Bos taurus NCBP2, Nuclear cap-binding protein subunit 2

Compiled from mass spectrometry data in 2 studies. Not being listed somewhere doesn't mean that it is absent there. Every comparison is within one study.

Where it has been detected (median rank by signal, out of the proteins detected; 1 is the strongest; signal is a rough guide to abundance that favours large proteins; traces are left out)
myoblasts — #2500 of 4800 (1 study)
kidney — #3500 of 5200 (1 study)

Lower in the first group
primary bovine myoblast lines derived from skeletal muscle and expanded in culture; conventional differentiation medium vs undifferentiated myoblasts in myoblast medium: 1.9x (n=2)